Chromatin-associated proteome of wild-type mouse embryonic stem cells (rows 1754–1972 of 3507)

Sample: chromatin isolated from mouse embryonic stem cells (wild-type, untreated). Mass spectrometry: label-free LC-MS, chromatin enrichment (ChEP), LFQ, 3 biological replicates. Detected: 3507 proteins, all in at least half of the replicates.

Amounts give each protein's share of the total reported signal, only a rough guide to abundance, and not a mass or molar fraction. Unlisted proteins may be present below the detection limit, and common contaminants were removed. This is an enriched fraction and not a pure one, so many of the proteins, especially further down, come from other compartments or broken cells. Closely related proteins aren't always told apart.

{"gene_name": "Rsl24d1", "protein": "Probable ribosome biogenesis protein RLP24", "abundance (ppm)": 53, "detected_in": "3/3"}
{"gene_name": "Calr", "protein": "Calreticulin", "abundance (ppm)": 53, "detected_in": "3/3"}
{"gene_name": "Luzp1", "protein": "Leucine zipper protein 1", "abundance (ppm)": 53, "detected_in": "3/3"}
{"gene_name": "Uso1", "protein": "General vesicular transport factor p115", "abundance (ppm)": 53, "detected_in": "3/3"}
{"gene_name": "Dctn1", "protein": "Dynactin subunit 1", "abundance (ppm)": 53, "detected_in": "3/3"}
{"gene_name": "Tbl1x", "protein": "F-box-like/WD repeat-containing protein TBL1X", "abundance (ppm)": 53, "detected_in": "3/3"}
{"gene_name": "Rrm2", "protein": "Ribonucleoside-diphosphate reductase subunit M2", "abundance (ppm)": 53, "detected_in": "3/3"}
{"gene_name": "Tfcp2l1", "protein": "Transcription factor CP2-like protein 1", "abundance (ppm)": 52, "detected_in": "3/3"}
{"gene_name": "Phrf1", "protein": "PHD and RING finger domain-containing protein 1", "abundance (ppm)": 52, "detected_in": "3/3"}
{"gene_name": "Dus1l", "protein": "tRNA-dihydrouridine(16/17) synthase [NAD(P)(+)]-like", "abundance (ppm)": 52, "detected_in": "3/3"}
{"gene_name": "Hmg20a", "protein": "High mobility group protein 20A", "abundance (ppm)": 52, "detected_in": "3/3"}
{"gene_name": "Rsbn1l", "protein": "Round spermatid basic protein 1-like", "abundance (ppm)": 52, "detected_in": "3/3"}
{"gene_name": "Igbp1", "protein": "Immunoglobulin-binding protein 1", "abundance (ppm)": 52, "detected_in": "3/3"}
{"gene_name": "Rabep1", "protein": "Rab GTPase-binding effector protein 1", "abundance (ppm)": 52, "detected_in": "3/3"}
{"gene_name": "Dcun1d5", "protein": "DCN1-like protein 5", "abundance (ppm)": 52, "detected_in": "3/3"}
{"gene_name": "Ppil3", "protein": "Peptidyl-prolyl cis-trans isomerase-like 3", "abundance (ppm)": 52, "detected_in": "3/3"}
{"gene_name": "Anapc7", "protein": "Anaphase-promoting complex subunit 7", "abundance (ppm)": 52, "detected_in": "3/3"}
{"gene_name": "Sec23a", "protein": "Protein transport protein Sec23A", "abundance (ppm)": 52, "detected_in": "3/3"}
{"gene_name": "Caprin1", "protein": "Caprin-1", "abundance (ppm)": 52, "detected_in": "3/3"}
{"gene_name": "Srpk1", "protein": "SRSF protein kinase 1", "abundance (ppm)": 51, "detected_in": "3/3"}
{"gene_name": "Cyrib", "protein": "CYFIP-related Rac1 interactor B", "abundance (ppm)": 51, "detected_in": "3/3"}
{"gene_name": "Clic1", "protein": "Chloride intracellular channel protein 1", "abundance (ppm)": 51, "detected_in": "3/3"}
{"gene_name": "Akr1a1", "protein": "Aldo-keto reductase family 1 member A1", "abundance (ppm)": 51, "detected_in": "3/3"}
{"gene_name": "Gtse1", "protein": "G2 and S phase-expressed protein 1", "abundance (ppm)": 51, "detected_in": "3/3"}
{"gene_name": "Satb1", "protein": "DNA-binding protein SATB1", "abundance (ppm)": 51, "detected_in": "3/3"}
{"gene_name": "Cbfb", "protein": "Core-binding factor subunit beta", "abundance (ppm)": 51, "detected_in": "3/3"}
{"gene_name": "Arid4b", "protein": "AT-rich interactive domain-containing protein 4B", "abundance (ppm)": 51, "detected_in": "3/3"}
{"gene_name": "Arhgap11a", "protein": "Rho GTPase-activating protein 11A", "abundance (ppm)": 51, "detected_in": "3/3"}
{"gene_name": "Psmc3ip", "protein": "Homologous-pairing protein 2 homolog", "abundance (ppm)": 51, "detected_in": "3/3"}
{"gene_name": "Snx5", "protein": "Sorting nexin-5", "abundance (ppm)": 51, "detected_in": "3/3"}
{"gene_name": "Sec23b", "protein": "Protein transport protein Sec23B", "abundance (ppm)": 51, "detected_in": "3/3"}
{"gene_name": "Hspa14", "protein": "Heat shock 70 kDa protein 14", "abundance (ppm)": 51, "detected_in": "3/3"}
{"gene_name": "Dcaf8", "protein": "DDB1- and CUL4-associated factor 8", "abundance (ppm)": 51, "detected_in": "3/3"}
{"gene_name": "Eif1/Eif1b", "protein": "Eukaryotic translation initiation factor 1", "abundance (ppm)": 50, "detected_in": "3/3"}
{"gene_name": "Gipc1", "protein": "PDZ domain-containing protein GIPC1", "abundance (ppm)": 50, "detected_in": "3/3"}
{"gene_name": "Smtn", "protein": "Smoothelin", "abundance (ppm)": 50, "detected_in": "3/3"}
{"gene_name": "Birc6", "protein": "Dual E2 ubiquitin-conjugating enzyme/E3 ubiquitin-protein ligase BIRC6", "abundance (ppm)": 50, "detected_in": "3/3"}
{"gene_name": "Phf10", "protein": "PHD finger protein 10", "abundance (ppm)": 50, "detected_in": "3/3"}
{"gene_name": "Gins3", "protein": "DNA replication complex GINS protein PSF3", "abundance (ppm)": 50, "detected_in": "3/3"}
{"gene_name": "Gins1", "protein": "DNA replication complex GINS protein PSF1", "abundance (ppm)": 50, "detected_in": "3/3"}
{"gene_name": "Dhx40", "protein": "Probable ATP-dependent RNA helicase DHX40", "abundance (ppm)": 50, "detected_in": "3/3"}
{"gene_name": "Mphosph6", "protein": "M-phase phosphoprotein 6", "abundance (ppm)": 50, "detected_in": "3/3"}
{"gene_name": "Pfdn6", "protein": "Prefoldin subunit 6", "abundance (ppm)": 50, "detected_in": "3/3"}
{"gene_name": "Ubfd1", "protein": "Ubiquitin domain-containing protein UBFD1", "abundance (ppm)": 50, "detected_in": "3/3"}
{"gene_name": "Bola2", "protein": "BolA-like protein 2", "abundance (ppm)": 50, "detected_in": "3/3"}
{"gene_name": "Polr3e", "protein": "DNA-directed RNA polymerase III subunit RPC5", "abundance (ppm)": 49, "detected_in": "3/3"}
{"gene_name": "Cobl", "protein": "Protein cordon-bleu", "abundance (ppm)": 49, "detected_in": "3/3"}
{"gene_name": "Msh3", "protein": "DNA mismatch repair protein", "abundance (ppm)": 49, "detected_in": "3/3"}
{"gene_name": "Selenoh", "protein": "Selenoprotein H", "abundance (ppm)": 49, "detected_in": "3/3"}
{"gene_name": "Eif3i", "protein": "Eukaryotic translation initiation factor 3 subunit I", "abundance (ppm)": 49, "detected_in": "3/3"}
{"gene_name": "Epop", "protein": "Elongin BC and Polycomb repressive complex 2-associated protein", "abundance (ppm)": 49, "detected_in": "3/3"}
{"gene_name": "Lactb2", "protein": "Endoribonuclease LACTB2", "abundance (ppm)": 49, "detected_in": "3/3"}
{"gene_name": "Zfp809", "protein": "Zinc finger protein 809", "abundance (ppm)": 49, "detected_in": "3/3"}
{"gene_name": "Thoc7", "protein": "THO complex subunit 7 homolog", "abundance (ppm)": 49, "detected_in": "3/3"}
{"gene_name": "Pcbp4", "protein": "Poly(rC)-binding protein 4", "abundance (ppm)": 49, "detected_in": "3/3"}
{"gene_name": "Ina", "protein": "Alpha-internexin", "abundance (ppm)": 49, "detected_in": "3/3"}
{"gene_name": "Prkrip1", "protein": "PRKR-interacting protein 1", "abundance (ppm)": 49, "detected_in": "3/3"}
{"gene_name": "Polr2h", "protein": "DNA-directed RNA polymerases I, II, and III subunit RPABC3", "abundance (ppm)": 49, "detected_in": "3/3"}
{"gene_name": "Nsmce4a", "protein": "Non-structural maintenance of chromosomes element 4", "abundance (ppm)": 48, "detected_in": "3/3"}
{"gene_name": "Usp38", "protein": "Ubiquitin carboxyl-terminal hydrolase 38", "abundance (ppm)": 48, "detected_in": "3/3"}
{"gene_name": "Akap9", "protein": "A-kinase anchor protein 9", "abundance (ppm)": 48, "detected_in": "3/3"}
{"gene_name": "Lsm2", "protein": "U6 snRNA-associated Sm-like protein LSm2", "abundance (ppm)": 48, "detected_in": "3/3"}
{"gene_name": "Vbp1", "protein": "Prefoldin subunit 3", "abundance (ppm)": 48, "detected_in": "3/3"}
{"gene_name": "Glul", "protein": "Glutamine synthetase", "abundance (ppm)": 48, "detected_in": "3/3"}
{"gene_name": "Coro1c", "protein": "Coronin-1C", "abundance (ppm)": 48, "detected_in": "3/3"}
{"gene_name": "Cotl1", "protein": "Coactosin-like protein", "abundance (ppm)": 48, "detected_in": "3/3"}
{"gene_name": "Anapc2", "protein": "Anaphase-promoting complex subunit 2", "abundance (ppm)": 48, "detected_in": "3/3"}
{"gene_name": "Zpr1", "protein": "Zinc finger protein ZPR1", "abundance (ppm)": 48, "detected_in": "3/3"}
{"gene_name": "Dohh", "protein": "Deoxyhypusine hydroxylase", "abundance (ppm)": 48, "detected_in": "3/3"}
{"gene_name": "Adat1", "protein": "tRNA-specific adenosine deaminase 1", "abundance (ppm)": 48, "detected_in": "3/3"}
{"gene_name": "Kmt2a", "protein": "Histone-lysine N-methyltransferase 2A", "abundance (ppm)": 48, "detected_in": "3/3"}
{"gene_name": "Ago2", "protein": "Protein argonaute-2", "abundance (ppm)": 48, "detected_in": "3/3"}
{"gene_name": "Oga", "protein": "Protein O-GlcNAcase", "abundance (ppm)": 48, "detected_in": "3/3"}
{"gene_name": "Eefsec", "protein": "Selenocysteine-specific elongation factor", "abundance (ppm)": 48, "detected_in": "3/3"}
{"gene_name": "Znf655", "protein": "Zinc finger protein 655", "abundance (ppm)": 48, "detected_in": "3/3"}
{"gene_name": "Ess2", "protein": "Splicing factor ESS-2 homolog", "abundance (ppm)": 48, "detected_in": "3/3"}
{"gene_name": "Dlgap5", "protein": "Disks large-associated protein 5", "abundance (ppm)": 48, "detected_in": "3/3"}
{"gene_name": "RtcA", "protein": "RNA 3'-terminal phosphate cyclase", "abundance (ppm)": 48, "detected_in": "3/3"}
{"gene_name": "Cdk4", "protein": "Cyclin-dependent kinase 4", "abundance (ppm)": 48, "detected_in": "3/3"}
{"gene_name": "Gpatch1", "protein": "G patch domain-containing protein 1", "abundance (ppm)": 48, "detected_in": "3/3"}
{"gene_name": "Rsbn1", "protein": "Lysine-specific demethylase 9", "abundance (ppm)": 48, "detected_in": "3/3"}
{"gene_name": "Rpl34", "protein": "Large ribosomal subunit protein eL34", "abundance (ppm)": 48, "detected_in": "3/3"}
{"gene_name": "Ube2k", "protein": "Ubiquitin-conjugating enzyme E2 K", "abundance (ppm)": 48, "detected_in": "3/3"}
{"gene_name": "Dock6", "protein": "Dedicator of cytokinesis protein 6", "abundance (ppm)": 47, "detected_in": "3/3"}
{"gene_name": "Gm21994", "protein": "", "abundance (ppm)": 47, "detected_in": "3/3"}
{"gene_name": "Ccnl2", "protein": "Cyclin-L2", "abundance (ppm)": 47, "detected_in": "3/3"}
{"gene_name": "Jade3", "protein": "Protein Jade-3", "abundance (ppm)": 47, "detected_in": "3/3"}
{"gene_name": "Ptpa", "protein": "Serine/threonine-protein phosphatase 2A activator", "abundance (ppm)": 47, "detected_in": "3/3"}
{"gene_name": "Brms1", "protein": "Breast cancer metastasis-suppressor 1 homolog", "abundance (ppm)": 47, "detected_in": "3/3"}
{"gene_name": "Nxt1", "protein": "NTF2-related export protein 1", "abundance (ppm)": 47, "detected_in": "3/3"}
{"gene_name": "Igf2bp3", "protein": "Insulin-like growth factor 2 mRNA-binding protein 3", "abundance (ppm)": 47, "detected_in": "3/3"}
{"gene_name": "Trim35", "protein": "E3 ubiquitin-protein ligase TRIM35", "abundance (ppm)": 47, "detected_in": "3/3"}
{"gene_name": "Wdr89", "protein": "WD repeat-containing protein 89", "abundance (ppm)": 47, "detected_in": "3/3"}
{"gene_name": "Sec23ip", "protein": "SEC23-interacting protein", "abundance (ppm)": 47, "detected_in": "3/3"}
{"gene_name": "Gga2", "protein": "ADP-ribosylation factor-binding protein GGA2", "abundance (ppm)": 47, "detected_in": "3/3"}
{"gene_name": "Ppp1r7", "protein": "Protein phosphatase 1 regulatory subunit 7", "abundance (ppm)": 47, "detected_in": "3/3"}
{"gene_name": "Ppib", "protein": "Peptidyl-prolyl cis-trans isomerase B", "abundance (ppm)": 47, "detected_in": "3/3"}
{"gene_name": "Wbp4", "protein": "WW domain-binding protein 4", "abundance (ppm)": 47, "detected_in": "3/3"}
{"gene_name": "Rrn3", "protein": "RNA polymerase I-specific transcription initiation factor RRN3", "abundance (ppm)": 47, "detected_in": "3/3"}
{"gene_name": "Zscan21", "protein": "Zinc finger and SCAN domain-containing protein 21", "abundance (ppm)": 47, "detected_in": "3/3"}
{"gene_name": "Ubl5", "protein": "Ubiquitin-like protein 5", "abundance (ppm)": 47, "detected_in": "3/3"}
{"gene_name": "Naa15", "protein": "N-alpha-acetyltransferase 15, NatA auxiliary subunit", "abundance (ppm)": 47, "detected_in": "3/3"}
{"gene_name": "Rps10", "protein": "Small ribosomal subunit protein eS10", "abundance (ppm)": 47, "detected_in": "3/3"}
{"gene_name": "Ldb1", "protein": "LIM domain-binding protein 1", "abundance (ppm)": 47, "detected_in": "3/3"}
{"gene_name": "Rreb1", "protein": "Ras-responsive element-binding protein 1", "abundance (ppm)": 46, "detected_in": "3/3"}
{"gene_name": "Elf2", "protein": "ETS-related transcription factor Elf-2", "abundance (ppm)": 46, "detected_in": "3/3"}
{"gene_name": "Prkci", "protein": "Protein kinase C iota type", "abundance (ppm)": 46, "detected_in": "3/3"}
{"gene_name": "Tbca", "protein": "Tubulin-specific chaperone A", "abundance (ppm)": 46, "detected_in": "3/3"}
{"gene_name": "Cdv3", "protein": "Protein CDV3", "abundance (ppm)": 46, "detected_in": "3/3"}
{"gene_name": "Ubr2", "protein": "E3 ubiquitin-protein ligase UBR2", "abundance (ppm)": 46, "detected_in": "3/3"}
{"gene_name": "Erf", "protein": "ETS domain-containing transcription factor ERF", "abundance (ppm)": 46, "detected_in": "3/3"}
{"gene_name": "Impdh2", "protein": "Inosine-5'-monophosphate dehydrogenase 2", "abundance (ppm)": 46, "detected_in": "3/3"}
{"gene_name": "Ercc4", "protein": "DNA repair endonuclease XPF", "abundance (ppm)": 46, "detected_in": "3/3"}
{"gene_name": "Lrrc47", "protein": "Leucine-rich repeat-containing protein 47", "abundance (ppm)": 46, "detected_in": "3/3"}
{"gene_name": "H1-6", "protein": "Histone H1t", "abundance (ppm)": 46, "detected_in": "3/3"}
{"gene_name": "Taf10", "protein": "Transcription initiation factor TFIID subunit 10", "abundance (ppm)": 46, "detected_in": "3/3"}
{"gene_name": "Cdca7l", "protein": "Cell division cycle-associated 7-like protein", "abundance (ppm)": 46, "detected_in": "3/3"}
{"gene_name": "Pmvk", "protein": "Phosphomevalonate kinase", "abundance (ppm)": 45, "detected_in": "3/3"}
{"gene_name": "Elp3", "protein": "Elongator complex protein 3", "abundance (ppm)": 45, "detected_in": "3/3"}
{"gene_name": "Qars1", "protein": "Glutamine--tRNA ligase", "abundance (ppm)": 45, "detected_in": "3/3"}
{"gene_name": "Men1", "protein": "Menin", "abundance (ppm)": 45, "detected_in": "3/3"}
{"gene_name": "Cgn", "protein": "Cingulin", "abundance (ppm)": 45, "detected_in": "3/3"}
{"gene_name": "Naa25", "protein": "N-alpha-acetyltransferase 25, NatB auxiliary subunit", "abundance (ppm)": 45, "detected_in": "3/3"}
{"gene_name": "Gpalpp1", "protein": "GPALPP motifs-containing protein 1", "abundance (ppm)": 45, "detected_in": "3/3"}
{"gene_name": "Mtdh", "protein": "Protein LYRIC", "abundance (ppm)": 45, "detected_in": "3/3"}
{"gene_name": "Rnf114", "protein": "E3 ubiquitin-protein ligase RNF114", "abundance (ppm)": 45, "detected_in": "3/3"}
{"gene_name": "Rnf138", "protein": "E3 ubiquitin-protein ligase RNF138", "abundance (ppm)": 45, "detected_in": "3/3"}
{"gene_name": "Zbtb11", "protein": "Zinc finger and BTB domain-containing protein 11", "abundance (ppm)": 45, "detected_in": "3/3"}
{"gene_name": "Vps29", "protein": "Vacuolar protein sorting-associated protein 29", "abundance (ppm)": 45, "detected_in": "3/3"}
{"gene_name": "Pdcd5", "protein": "Programmed cell death protein 5", "abundance (ppm)": 45, "detected_in": "3/3"}
{"gene_name": "Psmd4", "protein": "26S proteasome non-ATPase regulatory subunit 4", "abundance (ppm)": 45, "detected_in": "3/3"}
{"gene_name": "Eny2", "protein": "Transcription and mRNA export factor ENY2", "abundance (ppm)": 45, "detected_in": "3/3"}
{"gene_name": "Khdc4", "protein": "KH homology domain-containing protein 4", "abundance (ppm)": 45, "detected_in": "3/3"}
{"gene_name": "Dnpep", "protein": "Aspartyl aminopeptidase", "abundance (ppm)": 44, "detected_in": "3/3"}
{"gene_name": "Mprip", "protein": "Myosin phosphatase Rho-interacting protein", "abundance (ppm)": 44, "detected_in": "3/3"}
{"gene_name": "Itpk1", "protein": "Inositol-tetrakisphosphate 1-kinase", "abundance (ppm)": 44, "detected_in": "3/3"}
{"gene_name": "Rcor1", "protein": "REST corepressor 1", "abundance (ppm)": 44, "detected_in": "3/3"}
{"gene_name": "Exo1", "protein": "Exonuclease 1", "abundance (ppm)": 44, "detected_in": "3/3"}
{"gene_name": "Elp2", "protein": "Elongator complex protein 2", "abundance (ppm)": 44, "detected_in": "3/3"}
{"gene_name": "Wdr4", "protein": "tRNA (guanine-N(7)-)-methyltransferase non-catalytic subunit WDR4", "abundance (ppm)": 44, "detected_in": "3/3"}
{"gene_name": "Stag3", "protein": "Cohesin subunit SA-3", "abundance (ppm)": 44, "detected_in": "3/3"}
{"gene_name": "Rab6a/Rab6b", "protein": "Ras-related protein Rab-6A", "abundance (ppm)": 44, "detected_in": "3/3"}
{"gene_name": "Vrk3", "protein": "Serine/threonine-protein kinase VRK3", "abundance (ppm)": 44, "detected_in": "3/3"}
{"gene_name": "Stn1", "protein": "CST complex subunit STN1", "abundance (ppm)": 44, "detected_in": "3/3"}
{"gene_name": "Bag4", "protein": "BAG family molecular chaperone regulator 4", "abundance (ppm)": 44, "detected_in": "3/3"}
{"gene_name": "Idh1", "protein": "Isocitrate dehydrogenase [NADP] cytoplasmic", "abundance (ppm)": 44, "detected_in": "3/3"}
{"gene_name": "Jmjd6", "protein": "Bifunctional arginine demethylase and lysyl-hydroxylase JMJD6", "abundance (ppm)": 44, "detected_in": "3/3"}
{"gene_name": "Anxa2", "protein": "Annexin A2", "abundance (ppm)": 44, "detected_in": "3/3"}
{"gene_name": "Rnf220", "protein": "E3 ubiquitin-protein ligase Rnf220", "abundance (ppm)": 44, "detected_in": "3/3"}
{"gene_name": "Srpra", "protein": "Signal recognition particle receptor subunit alpha", "abundance (ppm)": 44, "detected_in": "3/3"}
{"gene_name": "Lsm6", "protein": "U6 snRNA-associated Sm-like protein LSm6", "abundance (ppm)": 44, "detected_in": "3/3"}
{"gene_name": "Supt4h1b/Supt4h1a", "protein": "Transcription elongation factor SPT4-B", "abundance (ppm)": 44, "detected_in": "3/3"}
{"gene_name": "Dbi", "protein": "Acyl-CoA-binding protein", "abundance (ppm)": 44, "detected_in": "3/3"}
{"gene_name": "Atp6v1a", "protein": "V-type proton ATPase catalytic subunit A", "abundance (ppm)": 44, "detected_in": "3/3"}
{"gene_name": "Suv39h2", "protein": "Histone-lysine N-methyltransferase SUV39H2", "abundance (ppm)": 44, "detected_in": "3/3"}
{"gene_name": "Arl6", "protein": "ADP-ribosylation factor-like protein 6", "abundance (ppm)": 43, "detected_in": "3/3"}
{"gene_name": "Mbtd1", "protein": "MBT domain-containing protein 1", "abundance (ppm)": 43, "detected_in": "3/3"}
{"gene_name": "Rpl37a", "protein": "Large ribosomal subunit protein eL43", "abundance (ppm)": 43, "detected_in": "3/3"}
{"gene_name": "Mpg", "protein": "DNA-3-methyladenine glycosylase", "abundance (ppm)": 43, "detected_in": "3/3"}
{"gene_name": "Golga3", "protein": "Golgin subfamily A member 3", "abundance (ppm)": 43, "detected_in": "3/3"}
{"gene_name": "Pnisr", "protein": "Arginine/serine-rich protein PNISR", "abundance (ppm)": 43, "detected_in": "3/3"}
{"gene_name": "Ublcp1", "protein": "Ubiquitin-like domain-containing CTD phosphatase 1", "abundance (ppm)": 43, "detected_in": "3/3"}
{"gene_name": "Kif15", "protein": "Kinesin-like protein KIF15", "abundance (ppm)": 43, "detected_in": "3/3"}
{"gene_name": "Ctbp1", "protein": "C-terminal-binding protein 1", "abundance (ppm)": 43, "detected_in": "3/3"}
{"gene_name": "Rpap1", "protein": "RNA polymerase II-associated protein 1", "abundance (ppm)": 43, "detected_in": "3/3"}
{"gene_name": "Armc8", "protein": "Armadillo repeat-containing protein 8", "abundance (ppm)": 43, "detected_in": "3/3"}
{"gene_name": "Nova2", "protein": "RNA-binding protein Nova-2", "abundance (ppm)": 43, "detected_in": "3/3"}
{"gene_name": "Zranb3", "protein": "DNA annealing helicase and endonuclease ZRANB3", "abundance (ppm)": 43, "detected_in": "3/3"}
{"gene_name": "Tatdn2", "protein": "TatD DNase domain containing 2", "abundance (ppm)": 43, "detected_in": "2/3"}
{"gene_name": "Ambra1", "protein": "Activating molecule in BECN1-regulated autophagy protein 1", "abundance (ppm)": 43, "detected_in": "3/3"}
{"gene_name": "Hmgn2", "protein": "Non-histone chromosomal protein HMG-17", "abundance (ppm)": 43, "detected_in": "3/3"}
{"gene_name": "Lypla2", "protein": "Acyl-protein thioesterase 2", "abundance (ppm)": 43, "detected_in": "3/3"}
{"gene_name": "Thoc3", "protein": "THO complex subunit 3", "abundance (ppm)": 42, "detected_in": "3/3"}
{"gene_name": "Znf516", "protein": "Zinc finger protein 516", "abundance (ppm)": 42, "detected_in": "3/3"}
{"gene_name": "A430005L14Rik", "protein": "UPF0688 protein C1orf174 homolog", "abundance (ppm)": 42, "detected_in": "3/3"}
{"gene_name": "Ankhd1", "protein": "Ankyrin repeat and KH domain containing 1", "abundance (ppm)": 42, "detected_in": "2/3"}
{"gene_name": "Rbm38/Rbm24", "protein": "RNA-binding protein 38", "abundance (ppm)": 42, "detected_in": "3/3"}
{"gene_name": "Osgep", "protein": "tRNA N6-adenosine threonylcarbamoyltransferase", "abundance (ppm)": 42, "detected_in": "3/3"}
{"gene_name": "Polr3f", "protein": "DNA-directed RNA polymerase III subunit RPC6", "abundance (ppm)": 42, "detected_in": "3/3"}
{"gene_name": "Cpne1", "protein": "Copine-1", "abundance (ppm)": 42, "detected_in": "3/3"}
{"gene_name": "Med27", "protein": "Mediator of RNA polymerase II transcription subunit 27", "abundance (ppm)": 42, "detected_in": "3/3"}
{"gene_name": "Memo1", "protein": "Protein MEMO1", "abundance (ppm)": 42, "detected_in": "3/3"}
{"gene_name": "Nudt5", "protein": "ADP-sugar pyrophosphatase", "abundance (ppm)": 42, "detected_in": "3/3"}
{"gene_name": "Wdr1", "protein": "WD repeat-containing protein 1", "abundance (ppm)": 42, "detected_in": "3/3"}
{"gene_name": "Yap1", "protein": "Transcriptional coactivator YAP1", "abundance (ppm)": 42, "detected_in": "3/3"}
{"gene_name": "Yju2", "protein": "Splicing factor YJU2", "abundance (ppm)": 42, "detected_in": "3/3"}
{"gene_name": "Scrib", "protein": "Protein scribble homolog", "abundance (ppm)": 42, "detected_in": "3/3"}
{"gene_name": "Cops5", "protein": "COP9 signalosome complex subunit 5", "abundance (ppm)": 42, "detected_in": "3/3"}
{"gene_name": "Sin3b", "protein": "Paired amphipathic helix protein Sin3b", "abundance (ppm)": 42, "detected_in": "3/3"}
{"gene_name": "Xpc", "protein": "DNA repair protein complementing XP-C cells homolog", "abundance (ppm)": 42, "detected_in": "3/3"}
{"gene_name": "Sp3", "protein": "Transcription factor Sp3", "abundance (ppm)": 41, "detected_in": "3/3"}
{"gene_name": "Ppme1", "protein": "Protein phosphatase methylesterase 1", "abundance (ppm)": 41, "detected_in": "3/3"}
{"gene_name": "Zic3", "protein": "Zinc finger protein ZIC 3", "abundance (ppm)": 41, "detected_in": "3/3"}
{"gene_name": "Gm17067", "protein": "Predicted gene 17067", "abundance (ppm)": 41, "detected_in": "3/3"}
{"gene_name": "Ttc27", "protein": "Tetratricopeptide repeat protein 27", "abundance (ppm)": 41, "detected_in": "3/3"}
{"gene_name": "Eppk1", "protein": "Epiplakin", "abundance (ppm)": 41, "detected_in": "3/3"}
{"gene_name": "Nherf1", "protein": "Na(+)/H(+) exchange regulatory cofactor NHE-RF1", "abundance (ppm)": 41, "detected_in": "3/3"}
{"gene_name": "Golga2", "protein": "Golgin subfamily A member 2", "abundance (ppm)": 41, "detected_in": "3/3"}
{"gene_name": "Septin9", "protein": "Septin-9", "abundance (ppm)": 41, "detected_in": "3/3"}
{"gene_name": "Med16", "protein": "Mediator of RNA polymerase II transcription subunit 16", "abundance (ppm)": 41, "detected_in": "3/3"}
{"gene_name": "Utp14b", "protein": "UTP14B small subunit processome component", "abundance (ppm)": 41, "detected_in": "3/3"}
{"gene_name": "Pdlim5", "protein": "PDZ and LIM domain protein 5", "abundance (ppm)": 41, "detected_in": "3/3"}
{"gene_name": "Prmt6", "protein": "Protein arginine N-methyltransferase 6", "abundance (ppm)": 41, "detected_in": "3/3"}
{"gene_name": "Rac1/Rac3", "protein": "Ras-related C3 botulinum toxin substrate 1", "abundance (ppm)": 41, "detected_in": "3/3"}
{"gene_name": "Brat1", "protein": "Integrator complex assembly factor BRAT1", "abundance (ppm)": 41, "detected_in": "3/3"}
{"gene_name": "Ahnak2", "protein": "", "abundance (ppm)": 41, "detected_in": "3/3"}
{"gene_name": "Triml2", "protein": "Tripartite motif family-like 2", "abundance (ppm)": 41, "detected_in": "3/3"}
{"gene_name": "Ticrr", "protein": "Treslin", "abundance (ppm)": 41, "detected_in": "3/3"}
{"gene_name": "Ythdf1", "protein": "YTH domain-containing family protein 1", "abundance (ppm)": 41, "detected_in": "3/3"}
{"gene_name": "Rad51ap1", "protein": "RAD51-associated protein 1", "abundance (ppm)": 41, "detected_in": "3/3"}
{"gene_name": "Pmm1", "protein": "Phosphomannomutase 1", "abundance (ppm)": 41, "detected_in": "3/3"}
{"gene_name": "Txnl4a", "protein": "Thioredoxin-like protein 4A", "abundance (ppm)": 41, "detected_in": "3/3"}
{"gene_name": "Mat2b", "protein": "Methionine adenosyltransferase 2 subunit beta", "abundance (ppm)": 40, "detected_in": "3/3"}
{"gene_name": "Nutf2", "protein": "Nuclear transport factor 2", "abundance (ppm)": 40, "detected_in": "3/3"}
{"gene_name": "Q922M7", "protein": "Ashwin", "abundance (ppm)": 40, "detected_in": "3/3"}
{"gene_name": "Engase", "protein": "Cytosolic endo-beta-N-acetylglucosaminidase", "abundance (ppm)": 40, "detected_in": "3/3"}
{"gene_name": "Odf2", "protein": "Outer dense fiber protein 2", "abundance (ppm)": 40, "detected_in": "3/3"}
{"gene_name": "Rarg", "protein": "Retinoic acid receptor gamma", "abundance (ppm)": 40, "detected_in": "3/3"}
{"gene_name": "Gtf2ird1", "protein": "General transcription factor II-I repeat domain-containing protein 1", "abundance (ppm)": 40, "detected_in": "3/3"}